Title: GK5 Glycerol kinase 5, Homo sapiens

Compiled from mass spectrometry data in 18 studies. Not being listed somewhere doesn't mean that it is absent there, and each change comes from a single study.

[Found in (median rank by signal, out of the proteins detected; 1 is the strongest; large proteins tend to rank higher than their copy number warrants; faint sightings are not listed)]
Mast97 cells: rank 2600 of 8700 (1 study)
KCNR cells: rank 2900 of 8700 (1 study)
MAST109 cells: rank 3000 of 8700 (1 study)
SW1463 cells: rank 3400 of 8600 (1 study)
COR-L24 cells: rank 4600 of 8500 (1 study)
Calu-3 cells: rank 4800 of 7400 (2 studies, 4700 to 4900)
D283 Med cells: rank 5500 of 9600 (1 study)
KYSE-270 cells: rank 5200 of 8300 (1 study)
Calu-3 cells (Homo sapiens with Severe acute respiratory syndrome coronavirus 2): rank 5000 of 7500 (2 studies, 4900 to 5100)
LNCaP cells: rank 5500 of 8800 (1 study)
NCI-H660 cells: rank 5700 of 9500 (1 study)
JJN-3 cells: rank 5500 of 8400 (1 study)
OVCAR-3 cells: rank 5100 of 7300 (1 study)
MIA PaCa-2 cells: rank 5600 of 8600 (1 study)
MCF7 cells: rank 5900 of 8900 (1 study)

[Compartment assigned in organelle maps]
endoplasmic reticulum (UniProt gives cytoplasm): HEK293 cells

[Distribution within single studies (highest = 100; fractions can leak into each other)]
HCC70 cells 100, HCC1569 cells 79, SK-BR-3 cells 71, HCC1937 cells 47, down to BT-549 cells 22
T47D cells 100, HCC1419 cells 68, HCC1143 cells 51, HCC38 cells 46, down to CAL-51 cells 28
HCC1599 cells 100, HCC2157 cells 31, MDA-MB-453 cells 28, SUM185PE cells 25, down to BT-549 cells 19
KARPAS-45 cells 100, BE-13 cells 65, P12-ICHIKAWA cells 60, CCRF-CEM cells 51, down to COG-LL-394h cells 11
COR-L24 cells 100, KYSE-270 cells 51, SU.86.86 cells 24

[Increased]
Torin plus ATR inhibitor vs Torin alone [cultured human cells (FamB set)]: 1.7× (n=4)
LYSET knockout vs wild type [lysosomes purified from human HEK293T cells]: 4.5× (n=3)
500 nM brequinar (7 days) vs DMSO [human PaTu-8902 pancreatic cancer cells]: 1.4× (n=3)

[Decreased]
day 2 vs day 0 of neuronal differentiation [H9 human embryonic stem cells differentiating into induced neurons by NGN2 induction]: 1.3× (n=2)
day 4 vs day 0 of neuronal differentiation [H9 human embryonic stem cells differentiating into induced neurons by NGN2 induction]: 1.7× (n=2)
day 6 vs day 0 of neuronal differentiation [H9 human embryonic stem cells differentiating into induced neurons by NGN2 induction]: 2.3× (n=2)
day 8 vs day 0 of neuronal differentiation [H9 human embryonic stem cells differentiating into induced neurons by NGN2 induction]: 2.5× (n=2); this study has 2 more such comparisons
JNJ-64619178 plus indisulam (96 h) vs DMSO [human PSN1 pancreatic cancer cells]: 3.6× (n=8)